Title: Saccharomyces cerevisiae Uncharacterized protein YIL161W (YIL161W)

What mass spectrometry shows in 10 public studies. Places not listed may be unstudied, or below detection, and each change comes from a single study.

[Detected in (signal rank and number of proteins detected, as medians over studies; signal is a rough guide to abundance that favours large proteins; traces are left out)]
cultured cells; rank 2600 of 4300 (6 studies, 1500 to 3200)

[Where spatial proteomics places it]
cytosol; yeast cells

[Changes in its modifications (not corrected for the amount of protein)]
S32 phosphorylation (P40449): Saccharomyces cerevisiae cells grown in synthetic dextrose complete medium; rim15 deletion vs wild type, both treated with rapamycin for 1 h: 3.9× higher (n=3)
S32 phosphorylation (P40449): Saccharomyces cerevisiae wild-type cells grown in synthetic dextrose complete medium; nitrogen starvation vs exponential growth, wild type: 9.9× higher (n=6)
T25 phosphorylation (P40449): Saccharomyces cerevisiae cells grown in SD medium; 8 days of starvation vs exponential growth, both untreated: quantified only in day 8 untreated (n=3)
T25 phosphorylation (P40449): Saccharomyces cerevisiae wild-type cells grown in synthetic dextrose complete medium; nitrogen starvation vs exponential growth, wild type: 1.7× higher (n=6)